**Bos taurus PECR (Peroxisomal trans-2-enoyl-CoA reductase)**

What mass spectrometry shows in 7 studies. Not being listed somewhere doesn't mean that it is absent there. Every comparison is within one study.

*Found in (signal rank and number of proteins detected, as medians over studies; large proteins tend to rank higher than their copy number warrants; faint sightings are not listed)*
* kidney: rank 300 of 5200 (1 study)
* submandibular gland: rank 1500 of 3100 (1 study)
* anterior pituitary: rank 1700 of 3800 (1 study)
* rumen epithelium: rank 1900 of 3000 (1 study)
* arcuate nucleus: rank 2300 of 4300 (1 study)

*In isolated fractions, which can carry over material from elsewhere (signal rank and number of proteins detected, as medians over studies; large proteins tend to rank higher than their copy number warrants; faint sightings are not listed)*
* heart, mitochondria: rank 250 of 3500 (1 study)

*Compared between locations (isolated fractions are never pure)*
* Bos taurus decellularized extracellular matrix; endometrium vs oviduct: 2.9-fold higher (n=10)